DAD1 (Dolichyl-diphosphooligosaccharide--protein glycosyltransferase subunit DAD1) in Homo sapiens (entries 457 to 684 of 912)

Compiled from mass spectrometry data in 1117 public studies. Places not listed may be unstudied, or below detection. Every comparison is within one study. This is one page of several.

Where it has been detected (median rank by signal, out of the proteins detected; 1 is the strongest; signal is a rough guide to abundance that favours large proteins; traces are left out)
EOL-1 cells  #2100 of 5900 (1 study)
interventricular septum  #2000 of 5400 (1 study)
ECRF24 cells  #1600 of 3300 (1 study)
PNT1A cells  #2000 of 5300 (1 study)
thyroid  #1200 of 1900 (1 study)
HAP1 cells  #2300 of 7100 (10 studies, middle half 1500 to 3300)
NUGC cells  #1300 of 2200 (1 study)
SIG-M5 cells  #2100 of 5800 (1 study)
A549-ACE2 cells (Homo sapiens with Severe acute respiratory syndrome coronavirus 2)  #2100 of 5700 (3 studies, 1600 to 3100)
brainstem  #1800 of 4000 (1 study)
breast cell lines  #1400 of 2300 (1 study)
oral squamous cell carcinoma  #1900 of 4600 (1 study)
SD-1 cells  #2100 of 5700 (1 study)
SUM159PT cells  #2100 of 5500 (3 studies, 1500 to 3300)
2102Ep cells  #1600 of 3200 (1 study)
iPSC-derived endothelial cells  #2300 of 6700 (1 study)
SK-N-BE(2)-C cells  #2000 of 4700 (1 study)
visceral adipose tissue  #1400 of 2400 (2 studies, 1100 to 1700)
SF188 cells  #1500 of 2800 (1 study)
HCCLM3 cells  #2200 of 5800 (1 study)
MOLT-16 cells  #1700 of 3400 (1 study)
NCI-H838 cells  #1600 of 3100 (1 study)
kidney tubular epithelial cells  #2700 of 9200 (1 study)
high-grade glioma  #1700 of 3500 (2 studies, 1400 to 2000)
foreskin fibroblasts  #1600 of 3000 (3 studies, 1200 to 4600)
patient-derived glioblastoma cells  #1800 of 4100 (1 study)
A1847 cells  #1900 of 4400 (1 study)
Huh7 cells (Homo sapiens with Severe acute respiratory syndrome coronavirus 2)  #2500 of 7600 (1 study)
ovarian carcinoma  #1900 of 4400 (1 study)
intestinal epithelial cell monolayers  #2100 of 5500 (1 study)
P12-ICHIKAWA cells  #1700 of 3300 (1 study)
cartilage chondrocytes  #1600 of 3100 (1 study)
neural stem cell spheroids  #1500 of 2600 (1 study)
paraganglioma  #1700 of 3500 (1 study)
medulloblastoma tumor  #2700 of 8300 (1 study)
Ishikawa cells  #2200 of 5400 (2 studies, 1600 to 2700)
choroid plexus organoids  #2300 of 6300 (1 study)
CFPAC-1 cells  #1400 of 2200 (2 studies, 1300 to 1400)
RT-112 cells  #1500 of 2600 (1 study)
HSB-2 cells  #1700 of 3300 (1 study)
temporal cortex  #2000 of 4800 (2 studies, 1700 to 2400)
SET-2 cells  #2300 of 5900 (1 study)
BJ-5ta cells  #2400 of 6400 (1 study)
NT2-D1 cells  #2100 of 4800 (1 study)
cultured adipocytes  #2300 of 6000 (1 study)
hESC-derived organoids  #2500 of 7200 (1 study)
D283 Med cells  #2900 of 9600 (1 study)
H4 cells  #2100 of 5100 (1 study)
RPTEC/TERT1 cells  #1700 of 3300 (2 studies, 1700 to 1800)
cortical neurons  #1400 of 2200 (1 study)
olfactory neuroepithelial cells  #1600 of 2900 (1 study)
HPAC cells  #1900 of 4100 (2 studies, 1300 to 2500)
peripheral blood leukocytes  #1900 of 4100 (1 study)
SCC13 cells  #2000 of 4400 (1 study)
dental pulp stem cells  #2000 of 4400 (1 study)
astrocytes (Homo sapiens with Severe acute respiratory syndrome coronavirus 2)  #2300 of 5600 (1 study)
induced hepatocytes  #2300 of 5900 (1 study)
OVCAR-8 cells  #2400 of 6300 (2 studies, 1400 to 3500)
tonsil  #1800 of 3600 (2 studies, 870 to 2800)
SKM-1 cells  #2400 of 6000 (1 study)
Hs 766T cells  #1600 of 2700 (1 study)
A673 cells  #2400 of 5900 (2 studies, 1400 to 3300)
imBMEP-A cells  #1800 of 3500 (1 study)
astrocytes (Homo sapiens with Human immunodeficiency virus 1 with Severe acute respiratory syndrome coronavirus 2)  #2300 of 5600 (1 study)
soleus muscle  #2100 of 4700 (2 studies, 1700 to 2500)
mature monocyte-derived dendritic cells  #1900 of 3800 (1 study)
iPSC-derived myoblasts  #2300 of 5700 (1 study)
testis  #2400 of 5700 (1 study)
urothelial tumor cells  #1900 of 3700 (1 study)
OCI-AML5 cells  #2400 of 5900 (1 study)
osteosarcoma cells  #2600 of 7100 (1 study)
heart left ventricle  #2300 of 5500 (1 study)
neurons  #2400 of 5800 (1 study)
kidney  #1700 of 3000 (4 studies, 1400 to 2000)
double-positive cells  #2400 of 5800 (1 study)
H226 cells  #1800 of 3100 (1 study)
SK-N-BE(2) cells (Homo sapiens with Human alphaherpesvirus 3)  #2400 of 5600 (1 study)
embryonic stem cells  #2900 of 8100 (4 studies, 250 to 5600)
Caki-2 cells  #1800 of 3300 (1 study)
MOLT-4 cells  #2500 of 6100 (1 study)
MRC-5 cells  #1900 of 3600 (2 studies, 620 to 3200)
kidney cortex  #2200 of 4600 (2 studies, 1500 to 2900)
monocytes (Homo sapiens with Zika virus)  #1700 of 2800 (1 study)
BJ fibroblasts  #1600 of 2500 (1 study)
JHOC-5 cells  #2700 of 6900 (2 studies, 730 to 4700)
COR-L24 cells  #3000 of 8500 (1 study)
mitral valve  #1800 of 3000 (1 study)
U937 cells  #2400 of 5400 (4 studies, 2000 to 4400)
MDA-MB-468 cells  #2400 of 5600 (5 studies, 2000 to 3900)
SEM cells  #3000 of 8100 (1 study)
HMEC-1 cells  #1900 of 3300 (1 study)
cerebellum  #2000 of 3700 (2 studies, 1600 to 2400)
BT40 cells  #2200 of 4600 (1 study)
SQ20B cells  #1900 of 3200 (1 study)
bone marrow plasma cells  #2300 of 4900 (2 studies, 2000 to 2700)
PL45 cells  #1700 of 2500 (1 study)
diffuse intrinsic pontine glioma cells  #1700 of 2600 (1 study)
giant cell tumor of bone cells  #2800 of 7000 (1 study)
embryoid bodies  #2300 of 4700 (1 study)
293T cells  #2500 of 5400 (2 studies, 1500 to 3400)
BxPC-3 cells  #1600 of 2400 (1 study)
SKOV3-IP1 cells  #2700 of 6300 (1 study)
BeWo b30 cells  #2100 of 4000 (1 study)
LNCaP AI cells  #2800 of 6700 (1 study)
ALL-SIL cells  #1900 of 3300 (1 study)
peripheral blood mononuclear cells  #2600 of 5900 (5 studies, 650 to 4100)
SK-MEL-239 cells  #2300 of 4700 (1 study)
ARPE-19 cells  #2800 of 6600 (2 studies, 1300 to 4200)
Merkel cell carcinoma xenograft tumor (Homo sapiens with Mus musculus)  #3500 of 11000 (1 study)
SW1710 cells  #1700 of 2500 (1 study)
KARPAS-45 cells  #2000 of 3400 (1 study)
ACHN cells  #2000 of 3400 (1 study)
OCI-AML2 cells  #2500 of 5200 (2 studies, 2300 to 2700)
SeAx cells  #2100 of 3500 (1 study)
HEL92.1.7 cells  #2700 of 5800 (1 study)
induced regulatory T cells  #2100 of 3500 (1 study)
SNU-C5 cells (Homo sapiens with Escherichia coli)  #3400 of 9100 (1 study)
cardiac fibroblasts  #2000 of 3200 (2 studies, 1300 to 2700)
valve interstitial cells  #3100 of 7600 (1 study)
mature monocyte-derived dendritic cells (Homo sapiens with human herpesvirus 2)  #2200 of 3800 (1 study)
pancreatic cancer cell lines  #2100 of 3500 (1 study)
kidney tubules  #2500 of 5000 (1 study)
keratinocytes  #2500 of 4900 (1 study)
UPMD2 cells  #2000 of 3200 (1 study)
iPSC-derived astrocytes (Homo sapiens with JC polyomavirus)  #3200 of 7600 (1 study)
cancer-associated fibroblasts  #3000 of 6700 (2 studies, 2100 to 3900)
Huh7 cells (Homo sapiens with MERS coronavirus)  #3000 of 6900 (1 study)
monocyte-derived mature dendritic cells (Homo sapiens with Human alphaherpesvirus 1)  #2300 of 3900 (1 study)
skull bone marrow  #2400 of 4300 (1 study)
mature monocyte-derived dendritic cells (Homo sapiens with human herpesvirus 1)  #2300 of 3800 (1 study)
urothelial tumoroids  #2300 of 3800 (1 study)
RS4;11 cells  #2800 of 5800 (1 study)
myoblasts (Homo sapiens with Zika virus)  #2100 of 3300 (1 study)
Huh7 cells (Homo sapiens with SARS coronavirus)  #3000 of 6500 (1 study)
Expi293F cells  #2200 of 3400 (1 study)
UPMM3 cells  #2100 of 3200 (1 study)
monocyte-derived mature dendritic cells (Homo sapiens with Human alphaherpesvirus 2)  #2300 of 3900 (1 study)
MelJuSo cells  #2700 of 5000 (2 studies, 1200 to 4200)
WPMY-1 cells  #2100 of 3100 (1 study)
JSQ-3 cells  #2200 of 3300 (1 study)
UPMM2 cells  #2100 of 3000 (1 study)
SH-SY5Y cells  #3300 of 7500 (11 studies, middle half 1000 to 4500)
BT-549 cells  #2700 of 5200 (2 studies, 1100 to 4300)
bladder cancer cell lines  #2600 of 4900 (1 study)
CCRF-CEM cells  #2300 of 3600 (1 study)
SNU-C5 cells  #3400 of 8000 (1 study)
GP2d cells  #3100 of 6200 (1 study)
nasal epithelium ALI culture (Homo sapiens with Severe acute respiratory syndrome coronavirus 2)  #2600 of 4300 (1 study)
synovial membrane  #3300 of 7000 (1 study)
lymphoblastoid cells  #2400 of 3600 (2 studies, 1600 to 3100)
293T cells (Homo sapiens with Severe acute respiratory syndrome coronavirus 2)  #3400 of 7600 (1 study)
nasal epithelium ALI culture  #2600 of 4300 (1 study)
monocyte-derived mature dendritic cells  #2500 of 3900 (1 study)
AsPC-1 cells  #2700 of 4600 (2 studies, 1600 to 3700)
MCF7 and T47D cells  #3400 of 7400 (1 study)
pluripotent stem cell-derived neurons  #2500 of 4100 (1 study)
epidermis of skin equivalent  #2400 of 3700 (1 study)
brain  #2900 of 5100 (3 studies, 2200 to 3000)
HFF cells infected with parasites (Toxoplasma gondii with Homo sapiens)  #2600 of 4000 (1 study)
hematopoietic stem cells  #2400 of 3500 (1 study)
colorectal cancer organoids  #3200 of 6300 (2 studies, 3100 to 3400)
SW48 cells  #2400 of 3400 (1 study)
frontal cortex  #2600 of 4100 (3 studies, 2400 to 3500)
pericytes (Homo sapiens with Human immunodeficiency virus 1 with Severe acute respiratory syndrome coronavirus 2)  #3300 of 6500 (1 study)
temporal lobe  #2600 of 3800 (1 study)
OKF6/TERT1 cells  #2700 of 4100 (1 study)
TIG-3 cells  #3500 of 6700 (1 study)
SiHa cells (Homo sapiens with Human papillomavirus type 16)  #2700 of 3900 (1 study)
pericytes  #3500 of 6500 (1 study)
Hep3B2.1-7 cells  #3500 of 6600 (1 study)
MRC-5 cells (Homo sapiens with Simian adenovirus Y25 with Severe acute respiratory syndrome coronavirus 2)  #3300 of 5900 (1 study)
LGG275 astrocytoma cells  #3200 of 5300 (1 study)
pericytes (Homo sapiens with Severe acute respiratory syndrome coronavirus 2)  #3500 of 6500 (1 study)
acute myeloid leukemia cells  #2900 of 4300 (1 study)
iPSC-derived neuronal cells  #3900 of 7600 (1 study)
NALM-6 cells  #4000 of 8100 (1 study)
A549 cells (Homo sapiens with Simian adenovirus Y25 with Severe acute respiratory syndrome coronavirus 2)  #3600 of 6400 (1 study)
A549 cells (Homo sapiens with Human adenovirus C serotype 5)  #3400 of 5600 (1 study)
bronchial epithelial cells (Homo sapiens with Severe acute respiratory syndrome-related coronavirus)  #3400 of 5400 (1 study)
SNU-423 cells  #3700 of 6600 (1 study)
stem cell-derived cerebral organoids  #3400 of 5600 (1 study)
Ramos cells  #3800 of 6700 (2 studies, 2900 to 4600)
pancreatic neuroendocrine neoplasm  #3900 of 7000 (1 study)
QBI-293 cells  #3900 of 7000 (1 study)
OCI-Ly1 cells  #4200 of 7900 (1 study)
OPM-2 cells  #4300 of 8100 (1 study)
memory T cells  #3500 of 5500 (1 study)
LP-1 cells  #4300 of 8100 (1 study)
MEL202 R625G-DEG cells  #4300 of 7900 (1 study)
iPSC-derived retinal pigment epithelium  #4200 of 7600 (1 study)
iPSC-derived neural cells  #4500 of 8300 (1 study)
cortical organoids  #3600 of 5500 (2 studies, 3300 to 4000)
KM12L4a cells  #3700 of 5600 (1 study)
1BR3-hTERT cells  #4200 of 7400 (1 study)
Panc 10.05 cells  #3700 of 5500 (1 study)
KBM-7 cells  #4400 of 7500 (1 study)
midbrain organoids  #4100 of 6300 (1 study)
1321N1 cells  #5400 of 11000 (1 study)
KCNR cells  #4800 of 8700 (1 study)
JeKo-1 cells  #3900 of 5500 (1 study)
cancer cell lines  #4200 of 6600 (1 study)
retinal pigment epithelium  #4400 of 7100 (1 study)
ovarian clear cell carcinoma cells  #4100 of 6100 (1 study)
U1 cells (Homo sapiens with Human immunodeficiency virus 1)  #4200 of 6400 (1 study)
cervical squamous cell carcinoma cells  #4200 of 6300 (1 study)
SW1990 cells  #4500 of 7000 (1 study)
kidney tubulointerstitium  #4500 of 6800 (1 study)
GSC456 glioblastoma stem cells  #4600 of 7000 (1 study)
Mast97 cells  #5100 of 8700 (1 study)
white matter  #4600 of 6900 (1 study)
NCI-H1568 cells  #4700 of 7200 (1 study)
MAST109 cells  #5200 of 8700 (1 study)
LM2 cells  #4900 of 7400 (1 study)
Flp-In 293 cells  #5000 of 7700 (1 study)
Ewing sarcoma cells  #5000 of 7300 (1 study)
renal proximal tubular epithelial cells (Homo sapiens with BK polyomavirus)  #5100 of 7500 (1 study)
prefrontal cortex  #5500 of 8500 (1 study)
renal proximal tubular epithelial cells  #5200 of 7500 (1 study)

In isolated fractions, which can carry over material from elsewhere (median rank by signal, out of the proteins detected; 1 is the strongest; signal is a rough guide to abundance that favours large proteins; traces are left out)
IMR-90 cells, soluble fraction  #33 of 7100 (1 study)
induced pluripotent stem cells, mitochondria-enriched membranes  #41 of 3300 (1 study)
IMR-90 cells, insoluble fraction  #61 of 7300 (1 study)
fibroblasts, mitochondria-enriched membranes  #46 of 3100 (1 study)
umbilical vein endothelial cells, mitochondria  #59 of 2900 (1 study)
SK-N-BE(2)-C cells, plasma membrane  #84 of 4900 (1 study)
RT4 cells, amyloid fraction  #47 of 1300 (1 study)
lung, extracellular vesicles  #74 of 1800 (1 study)
HT-1197 cells, amyloid fraction  #67 of 1500 (1 study)
HEK293T cells, mitochondria  #100 of 2900 (1 study)